rps28, Small ribosomal subunit protein eS28, Danio rerio [Q6PBK3]

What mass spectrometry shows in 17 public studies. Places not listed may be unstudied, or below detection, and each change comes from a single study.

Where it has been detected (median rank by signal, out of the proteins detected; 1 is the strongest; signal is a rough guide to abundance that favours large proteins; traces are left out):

  liver: rank 58 of 5200 (1 study)
  endothelial cells: rank 44 of 2000 (1 study)
  PAC2 cells: rank 220 of 6400 (1 study)
  embryo: rank 190 of 3800 (3 studies, 64 to 440)
  retina: rank 120 of 1300 (1 study)
  brain: rank 130 of 800 (1 study)
  larval trunk: rank 480 of 5700 (1 study)
  atrium: rank 670 of 5300 (1 study)
  larva: rank 660 of 3700 (2 studies, 380 to 930)
  ventricle: rank 770 of 5000 (1 study)
  testis: rank 530 of 1100 (1 study)
  heart: rank 620 of 1200 (1 study)
  sperm: rank 2100 of 4700 (1 study)
  eye: rank 1800 of 2700 (1 study)

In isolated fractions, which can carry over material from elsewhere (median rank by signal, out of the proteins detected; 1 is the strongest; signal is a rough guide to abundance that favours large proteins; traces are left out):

  lens, cortex: rank 160 of 1600 (1 study)
  lens, nucleus: rank 230 of 1500 (1 study)